Soluble proteins secreted by cultured human pulmonary microvascular endothelial cells (1 to 274 of 2744)

Human pulmonary microvascular endothelial cells form the capillary network that surrounds the alveoli. This material is the soluble, non-vesicle fraction of medium conditioned by these cells in culture, analysed to find angiocrine factors that could support the growth of alveolar epithelial cells.

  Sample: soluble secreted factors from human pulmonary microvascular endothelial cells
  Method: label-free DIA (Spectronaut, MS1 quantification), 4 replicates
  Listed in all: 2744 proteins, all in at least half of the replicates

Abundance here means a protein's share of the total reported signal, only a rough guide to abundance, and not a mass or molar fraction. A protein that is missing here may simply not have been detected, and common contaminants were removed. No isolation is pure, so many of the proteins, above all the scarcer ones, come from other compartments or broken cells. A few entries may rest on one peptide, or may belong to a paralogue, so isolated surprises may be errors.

| rank | symbol | name | share (ppm) |
| --- | --- | --- | --- |
| 1 | HSP90AB1 | Heat shock protein HSP 90-beta | 36000 |
| 2 | CCN1 | CCN family member 1 | 26000 |
| 3 | THBS1 | Thrombospondin-1 | 26000 |
| 4 | C3 | Complement C3 | 24000 |
| 5 | EFEMP1 | EGF-containing fibulin-like extracellular matrix protein 1 | 23000 |
| 6 | PKM | Pyruvate kinase PKM | 18000 |
| 7 | ACTG1 | Actin, cytoplasmic 2 | 16000 |
| 8 | HSP90AA1 | Heat shock protein HSP 90-alpha | 15000 |
| 9 | LDHA | L-lactate dehydrogenase A chain | 13000 |
| 10 | CLSTN1 | Calsyntenin-1 | 12000 |
| 11 | LOXL2 | Lysyl oxidase homolog 2 | 10000 |
| 12 | DPYSL2 | Dihydropyrimidinase-related protein 2 | 10000 |
| 13 | YWHAE | 14-3-3 protein epsilon | 9500 |
| 14 | H2BC11/H2BC17/H2BC3/… | Histone H2B type 1-J | 9500 |
| 15 | LDHB | L-lactate dehydrogenase B chain | 9100 |
| 16 | QSOX1 | Sulfhydryl oxidase 1 | 8800 |
| 17 | CTSB | Cathepsin B | 8800 |
| 18 | ALDOC | Fructose-bisphosphate aldolase C | 8600 |
| 19 | TIMP1 | Metalloproteinase inhibitor 1 | 8000 |
| 20 | ALDOA | Fructose-bisphosphate aldolase A | 7600 |
| 21 | YWHAZ | 14-3-3 protein zeta/delta | 7300 |
| 22 | TGFBI | Transforming growth factor-beta-induced protein ig-h3 | 7200 |
| 23 | PGK1 | Phosphoglycerate kinase 1 | 6100 |
| 24 | RDX | Radixin | 5900 |
| 25 | ENO1 | Alpha-enolase | 5600 |
| 26 | GLUL | Glutamine synthetase | 5600 |
| 27 | GGH | Gamma-glutamyl hydrolase | 5500 |
| 28 | PCSK9 | Proprotein convertase subtilisin/kexin type 9 | 5300 |
| 29 | VCP | Transitional endoplasmic reticulum ATPase | 5100 |
| 30 | TPI1 | Triosephosphate isomerase | 5000 |
| 31 | SET | Protein SET | 4800 |
| 32 | EDIL3 | EGF-like repeat and discoidin I-like domain-containing protein 3 | 4700 |
| 33 | CCN2 | CCN family member 2 | 4600 |
| 34 | MSN | Moesin | 4300 |
| 35 | TKT | Transketolase | 4300 |
| 36 | H2AC21 | Histone H2A type 2-B | 4300 |
| 37 | PTX3 | Pentraxin-related protein PTX3 | 4300 |
| 38 | VIM | Vimentin | 4100 |
| 39 | SMOC1 | SPARC-related modular calcium-binding protein 1 | 3900 |
| 40 | APP | Amyloid-beta precursor protein | 3800 |
| 41 | PXDN | Peroxidasin homolog | 3800 |
| 42 | NME2 | Nucleoside diphosphate kinase B | 3800 |
| 43 | LGALS3BP | Galectin-3-binding protein | 3700 |
| 44 | MYH9 | Myosin-9 | 3700 |
| 45 | GLUD1 | Glutamate dehydrogenase 1, mitochondrial | 3600 |
| 46 | SPARC | SPARC | 3400 |
| 47 | YWHAB | 14-3-3 protein beta/alpha | 3400 |
| 48 | LAMB1 | Laminin subunit beta-1 | 3400 |
| 49 | H3C15 | Histone H3.2 | 3300 |
| 50 | C4A | Complement C4-A | 3300 |
| 51 | A1BG | Alpha-1B-glycoprotein | 3200 |
| 52 | GAPDH | Glyceraldehyde-3-phosphate dehydrogenase | 3100 |
| 53 | STC2 | Stanniocalcin-2 | 3000 |
| 54 | HSPA8 | Heat shock cognate 71 kDa protein | 3000 |
| 55 | GSN | Gelsolin | 2900 |
| 56 | TPM3 | Tropomyosin alpha-3 chain | 2900 |
| 57 | ACTN1 | Alpha-actinin-1 | 2900 |
| 58 | TUBA1B | Tubulin alpha-1B chain | 2800 |
| 59 | FN1 | Fibronectin | 2700 |
| 60 | H4C1 | Histone H4 | 2700 |
| 61 | ANXA1 | Annexin A1 | 2700 |
| 62 | SLIT2 | Slit homolog 2 protein | 2600 |
| 63 | NPEPPS | Puromycin-sensitive aminopeptidase | 2500 |
| 64 | ACTN4 | Alpha-actinin-4 | 2400 |
| 65 | SERPINE2 | Glia-derived nexin | 2400 |
| 66 | UCHL1 | Ubiquitin carboxyl-terminal hydrolase isozyme L1 | 2400 |
| 67 | PSMA7 | Proteasome subunit alpha type-7 | 2400 |
| 68 | TIMP2 | Metalloproteinase inhibitor 2 | 2400 |
| 69 | FSTL1 | Follistatin-related protein 1 | 2300 |
| 70 | ACTA1 | Actin, alpha skeletal muscle | 2300 |
| 71 | FLNA | Filamin-A | 2300 |
| 72 | CALR | Calreticulin | 2300 |
| 73 | MMP2 | 72 kDa type IV collagenase | 2200 |
| 74 | THBS2 | Thrombospondin-2 | 2200 |
| 75 | ILF3 | Interleukin enhancer-binding factor 3 | 2200 |
| 76 | NCL | Nucleolin | 2100 |
| 77 | HSPA2 | Heat shock-related 70 kDa protein 2 | 2100 |
| 78 | SFRP1 | Secreted frizzled-related protein 1 | 2100 |
| 79 | EEF2 | Elongation factor 2 | 2000 |
| 80 | TPM4 | Tropomyosin alpha-4 chain | 2000 |
| 81 | ANXA2 | Annexin A2 | 2000 |
| 82 | DNAH8 | Dynein axonemal heavy chain 8 | 1900 |
| 83 | PDIA3 | Protein disulfide-isomerase A3 | 1900 |
| 84 | CALR3 | Calreticulin-3 | 1800 |
| 85 | HPRT1 | Hypoxanthine-guanine phosphoribosyltransferase | 1800 |
| 86 | CLU | Clusterin | 1800 |
| 87 | HARS1 | Histidine--tRNA ligase, cytoplasmic | 1800 |
| 88 | H2AZ1/H2AZ2 | Histone H2A.Z | 1800 |
| 89 | BCHE | Cholinesterase | 1800 |
| 90 | EEF1A1/EEF1A1P5 | Elongation factor 1-alpha 1 | 1800 |
| 91 | VCL | Vinculin | 1800 |
| 92 | ANXA5 | Annexin A5 | 1700 |
| 93 | AGRN | Agrin | 1700 |
| 94 | PROS1 | Vitamin K-dependent protein S | 1700 |
| 95 | CKB | Creatine kinase B-type | 1700 |
| 96 | APLP2 | Amyloid beta precursor like protein 2 | 1700 |
| 97 | HGF | Hepatocyte growth factor | 1700 |
| 98 | SEMA3C | Semaphorin-3C | 1600 |
| 99 | GFAP | Glial fibrillary acidic protein | 1600 |
| 100 | PYGM | Glycogen phosphorylase, muscle form | 1600 |
| 101 | GNPDA1 | Glucosamine-6-phosphate deaminase 1 | 1600 |
| 102 | SRP72 | Signal recognition particle subunit SRP72 | 1600 |
| 103 | LAMA4 | Laminin subunit alpha-4 | 1600 |
| 104 | PSMA4 | Proteasome subunit alpha type-4 | 1600 |
| 105 | PSMA1 | Proteasome subunit alpha type-1 | 1600 |
| 106 | IGFBP7 | Insulin-like growth factor-binding protein 7 | 1500 |
| 107 | PSMA5 | Proteasome subunit alpha type-5 | 1500 |
| 108 | YWHAH | 14-3-3 protein eta | 1500 |
| 109 | CD109 | CD109 antigen | 1500 |
| 110 | GDI2 | Rab GDP dissociation inhibitor beta | 1500 |
| 111 | ILF2 | Interleukin enhancer-binding factor 2 | 1500 |
| 112 | RAN | GTP-binding nuclear protein Ran | 1500 |
| 113 | ENO2 | Gamma-enolase | 1500 |
| 114 | NPM1 | Nucleophosmin | 1400 |
| 115 | H1-4 | Histone H1.4 | 1400 |
| 116 | MDH1 | Malate dehydrogenase, cytoplasmic | 1400 |
| 117 | SEH1L | Nucleoporin SEH1 | 1400 |
| 118 | LMNA | Prelamin-A/C | 1400 |
| 119 | EXT1 | Exostosin-1 | 1400 |
| 120 | MAT2A | S-adenosylmethionine synthase isoform type-2 | 1400 |
| 121 | YWHAQ | 14-3-3 protein theta | 1300 |
| 122 | KPNB1 | Importin subunit beta-1 | 1300 |
| 123 | FBN1 | Fibrillin-1 | 1300 |
| 124 | UGP2 | UTP--glucose-1-phosphate uridylyltransferase | 1300 |
| 125 | ABI3BP | Target of Nesh-SH3 | 1300 |
| 126 | PPIA | Peptidyl-prolyl cis-trans isomerase A | 1300 |
| 127 | AHCY | Adenosylhomocysteinase | 1300 |
| 128 | PGAM1 | Phosphoglycerate mutase 1 | 1300 |
| 129 | PDGFRL | Platelet-derived growth factor receptor-like protein | 1300 |
| 130 | HSPE1 | 10 kDa heat shock protein, mitochondrial | 1200 |
| 131 | NRP1 | Neuropilin-1 | 1200 |
| 132 | TFPI | Tissue factor pathway inhibitor | 1200 |
| 133 | TUBB4B | Tubulin beta-4B chain | 1200 |
| 134 | NCAM1 | Neural cell adhesion molecule 1 | 1200 |
| 135 | ALDH2 | Aldehyde dehydrogenase, mitochondrial | 1200 |
| 136 | ATRN | Attractin | 1200 |
| 137 | HSP90B1 | Endoplasmin | 1200 |
| 138 | MET | Hepatocyte growth factor receptor | 1200 |
| 139 | LAMC1 | Laminin subunit gamma-1 | 1200 |
| 140 | CFL1 | Cofilin-1 | 1200 |
| 141 | SDC4 | Syndecan-4 | 1200 |
| 142 | C1R | Complement C1r subcomponent | 1200 |
| 143 | CAP1 | Adenylyl cyclase-associated protein 1 | 1100 |
| 144 | GSTM5 | Glutathione S-transferase Mu 5 | 1100 |
| 145 | IDH1 | Isocitrate dehydrogenase [NADP] cytoplasmic | 1100 |
| 146 | CCT8 | T-complex protein 1 subunit theta | 1100 |
| 147 | S100A6 | Protein S100-A6 | 1100 |
| 148 | CRMP1 | Dihydropyrimidinase-related protein 1 | 1100 |
| 149 | SERPINE1 | Plasminogen activator inhibitor 1 | 1100 |
| 150 | CRTAP | Cartilage-associated protein | 1100 |
| 151 | PGAM4 | Probable phosphoglycerate mutase 4 | 1100 |
| 152 | HSPA5 | Endoplasmic reticulum chaperone BiP | 1100 |
| 153 | NHLRC2 | NHL repeat-containing protein 2 | 1100 |
| 154 | HSPA4 | Heat shock 70 kDa protein 4 | 1100 |
| 155 | GDI1 | Rab GDP dissociation inhibitor alpha | 1100 |
| 156 | FUCA2 | Plasma alpha-L-fucosidase | 1100 |
| 157 | PSMA6 | Proteasome subunit alpha type-6 | 1000 |
| 158 | RBBP4 | Histone-binding protein RBBP4 | 1000 |
| 159 | PGD | 6-phosphogluconate dehydrogenase, decarboxylating | 1000 |
| 160 | PSME1 | Proteasome activator complex subunit 1 | 1000 |
| 161 | ADAMTS1 | A disintegrin and metalloproteinase with thrombospondin motifs 1 | 990 |
| 162 | CLTC | Clathrin heavy chain 1 | 990 |
| 163 | FTO | Alpha-ketoglutarate-dependent dioxygenase FTO | 990 |
| 164 | ARPC4 | Actin-related protein 2/3 complex subunit 4 | 990 |
| 165 | CNTN1 | Contactin-1 | 970 |
| 166 | DKK3 | Dickkopf-related protein 3 | 970 |
| 167 | CA3 | Carbonic anhydrase 3 | 960 |
| 168 | PSMB4 | Proteasome subunit beta type-4 | 950 |
| 169 | TPM2 | Tropomyosin beta chain | 940 |
| 170 | EZR | Ezrin | 940 |
| 171 | PSG4 | Pregnancy-specific beta-1-glycoprotein 4 | 910 |
| 172 | TFRC | Transferrin receptor protein 1 | 910 |
| 173 | PCNA | Proliferating cell nuclear antigen | 910 |
| 174 | BTD | Biotinidase | 910 |
| 175 | H2BC12/H2BC12L/H2BC5/… | Histone H2B type 1-K | 910 |
| 176 | HTRA1 | Serine protease HTRA1 | 900 |
| 177 | ARPC2 | Actin-related protein 2/3 complex subunit 2 | 900 |
| 178 | PLAU | Urokinase-type plasminogen activator | 900 |
| 179 | CCT3 | T-complex protein 1 subunit gamma | 890 |
| 180 | PLOD2 | Procollagen-lysine,2-oxoglutarate 5-dioxygenase 2 | 880 |
| 181 | NID1 | Nidogen-1 | 880 |
| 182 | NAMPT | Nicotinamide phosphoribosyltransferase | 870 |
| 183 | SYNCRIP | Heterogeneous nuclear ribonucleoprotein Q | 860 |
| 184 | RPLP0 | Large ribosomal subunit protein uL10 | 850 |
| 185 | VPS35 | Vacuolar protein sorting-associated protein 35 | 850 |
| 186 | TLN1 | Talin-1 | 850 |
| 187 | MIF | Macrophage migration inhibitory factor | 850 |
| 188 | FLNC | Filamin-C | 840 |
| 189 | PTK7 | Inactive tyrosine-protein kinase 7 | 830 |
| 190 | NACA | Nascent polypeptide-associated complex subunit alpha, muscle-specific form | 830 |
| 191 | PSMB3 | Proteasome subunit beta type-3 | 830 |
| 192 | PA2G4 | Proliferation-associated protein 2G4 | 820 |
| 193 | PRMT1 | Protein arginine N-methyltransferase 1 | 820 |
| 194 | STC1 | Stanniocalcin-1 | 820 |
| 195 | PTPRZ1 | Receptor-type tyrosine-protein phosphatase zeta | 820 |
| 196 | CSE1L | Exportin-2 | 820 |
| 197 | EPB41L3 | Band 4.1-like protein 3 | 800 |
| 198 | BCAN | Brevican core protein | 800 |
| 199 | PRDX6 | Peroxiredoxin-6 | 800 |
| 200 | BGN | Biglycan | 790 |
| 201 | COL18A1 | Collagen alpha-1(XVIII) chain | 790 |
| 202 | CAPZB | F-actin-capping protein subunit beta | 780 |
| 203 | SNRPB/SNRPN | Small nuclear ribonucleoprotein-associated proteins B and B' | 780 |
| 204 | STXBP1 | Syntaxin-binding protein 1 | 780 |
| 205 | ACLY | ATP-citrate synthase | 780 |
| 206 | PPIB | Peptidyl-prolyl cis-trans isomerase B | 770 |
| 207 | PPP3CB | Serine/threonine-protein phosphatase 2B catalytic subunit beta isoform | 770 |
| 208 | XPO1 | Exportin-1 | 770 |
| 209 | B4GAT1 | Beta-1,4-glucuronyltransferase 1 | 760 |
| 210 | EXT2 | Exostosin-2 | 760 |
| 211 | POSTN | Periostin | 760 |
| 212 | C1S | Complement C1s subcomponent | 760 |
| 213 | H2AC4/H2AC11/H2AC7/… | Histone H2A type 1-B/E | 760 |
| 214 | MAP1LC3B2/MAP1LC3B/MAP1LC3A | Microtubule-associated protein 1 light chain 3 beta 2 | 750 |
| 215 | PPP3CA | Protein phosphatase 3 catalytic subunit alpha | 740 |
| 216 | ADH5 | Alcohol dehydrogenase class-3 | 740 |
| 217 | TRHDE | Thyrotropin-releasing hormone-degrading ectoenzyme | 740 |
| 218 | NME1 | Nucleoside diphosphate kinase A | 740 |
| 219 | LGALS1 | Galectin-1 | 730 |
| 220 | EIF2S3 | Eukaryotic translation initiation factor 2 subunit 3 | 730 |
| 221 | AHNAK2 | Protein AHNAK2 | 730 |
| 222 | HEXB | Beta-hexosaminidase subunit beta | 730 |
| 223 | PLOD1 | Procollagen-lysine,2-oxoglutarate 5-dioxygenase 1 | 730 |
| 224 | ATP5F1D | ATP synthase F(1) complex subunit delta, mitochondrial | 720 |
| 225 | ATP6V1E1 | V-type proton ATPase subunit E 1 | 720 |
| 226 | SPTBN1 | Spectrin beta chain, non-erythrocytic 1 | 720 |
| 227 | IQGAP1 | Ras GTPase-activating-like protein IQGAP1 | 720 |
| 228 | GOT1 | Aspartate aminotransferase, cytoplasmic | 710 |
| 229 | TUBB | Tubulin beta chain | 710 |
| 230 | DDX39A | ATP-dependent RNA helicase DDX39A | 700 |
| 231 | UBA1 | Ubiquitin-like modifier-activating enzyme 1 | 700 |
| 232 | HSPA1A/HSPA1B | Heat shock 70 kDa protein 1A | 700 |
| 233 | AP2B1 | AP-2 complex subunit beta | 700 |
| 234 | CFB | Complement factor B | 700 |
| 235 | LAMA5 | Laminin subunit alpha-5 | 700 |
| 236 | SRPX2 | Sushi repeat-containing protein SRPX2 | 690 |
| 237 | PSMB2 | Proteasome subunit beta type-2 | 690 |
| 238 | PPP2R1A | Serine/threonine-protein phosphatase 2A 65 kDa regulatory subunit A alpha isoform | 690 |
| 239 | MAP1B | Microtubule-associated protein 1B | 690 |
| 240 | AP2S1 | AP-2 complex subunit sigma | 690 |
| 241 | TSSK4 | Testis-specific serine/threonine-protein kinase 4 | 680 |
| 242 | PSMB6 | Proteasome subunit beta type-6 | 680 |
| 243 | PRDX2 | Peroxiredoxin-2 | 680 |
| 244 | SNRPD3 | Small nuclear ribonucleoprotein Sm D3 | 680 |
| 245 | LGALS3 | Galectin-3 | 680 |
| 246 | HSPG2 | Basement membrane-specific heparan sulfate proteoglycan core protein | 680 |
| 247 | GSTO1 | Glutathione S-transferase omega-1 | 680 |
| 248 | HLA-A | HLA class I histocompatibility antigen, A alpha chain | 680 |
| 249 | DDB1 | DNA damage-binding protein 1 | 670 |
| 250 | GANAB | Neutral alpha-glucosidase AB | 670 |
| 251 | GOT2 | Aspartate aminotransferase, mitochondrial | 670 |
| 252 | P4HB | Protein disulfide-isomerase | 670 |
| 253 | CS | Citrate synthase, mitochondrial | 660 |
| 254 | APEX1 | DNA repair nuclease/redox regulator APEX1 | 660 |
| 255 | PPARD | Peroxisome proliferator-activated receptor delta | 660 |
| 256 | CAND1 | Cullin-associated NEDD8-dissociated protein 1 | 660 |
| 257 | IGF2R | Cation-independent mannose-6-phosphate receptor | 660 |
| 258 | GLO1 | Lactoylglutathione lyase | 650 |
| 259 | CPB2 | Carboxypeptidase B2 | 640 |
| 260 | ALCAM | CD166 antigen | 630 |
| 261 | FLNB | Filamin-B | 630 |
| 262 | CHST14 | Carbohydrate sulfotransferase 14 | 630 |
| 263 | CCT2 | T-complex protein 1 subunit beta | 630 |
| 264 | PAM | Peptidyl-glycine alpha-amidating monooxygenase | 630 |
| 265 | DPYSL3 | Dihydropyrimidinase-related protein 3 | 630 |
| 266 | ACTR3 | Actin-related protein 3 | 630 |
| 267 | VNN1 | Pantetheinase | 630 |
| 268 | CORO1C | Coronin-1C | 630 |
| 269 | GRN | Progranulin | 620 |
| 270 | FBLN1 | Fibulin-1 | 620 |
| 271 | CTSD | Cathepsin D | 620 |
| 272 | SERPING1 | Plasma protease C1 inhibitor | 620 |
| 273 | TARS1 | Threonine--tRNA ligase 1, cytoplasmic | 620 |
| 274 | SPTAN1 | Spectrin alpha chain, non-erythrocytic 1 | 620 |

Classical secreted and matricellular proteins are prominent, including thrombospondin-1, CCN1, CCN2, TIMP1, SPARC, TGFBI, QSOX1 and EFEMP1. Many cytosolic proteins also rank highly, such as HSP90, 14-3-3 proteins and glycolytic enzymes (PKM, LDHA, ALDOA, ENO1, PGK1), which most likely come from cell leakage or lysis rather than active secretion. Complement C3 may partly come from serum in the culture medium.